# Gallus gallus CTH (Cystathionine gamma-lyase)

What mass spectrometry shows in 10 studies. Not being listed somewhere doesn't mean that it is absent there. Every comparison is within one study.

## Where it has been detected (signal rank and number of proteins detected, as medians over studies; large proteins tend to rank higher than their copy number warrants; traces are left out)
* midbrain  #300 of 5800 (1 study)
* liver  #270 of 3300 (2 studies, 36 to 500)
* brain  #420 of 6300 (1 study)
* chondrogenic micromass culture  #520 of 5900 (1 study)
* DT40 cells  #1000 of 5100 (2 studies, 800 to 1300)
* skeletal muscle  #640 of 1000 (1 study)
* breast muscle  #870 of 1300 (1 study)
* bursa of Fabricius (Gallus gallus with Reticuloendotheliosis virus)  #2200 of 5600 (1 study)

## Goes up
* chondrogenic micromass cultures from chicken embryonic limb bud chondroprogenitor cells | day 15 vs day 1 of chondrogenic culture | 1.9× (n=3)

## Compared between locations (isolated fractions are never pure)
* Gallus gallus embryo cells | migrasomes (collagen) vs cell body | 1.6× lower (n=3)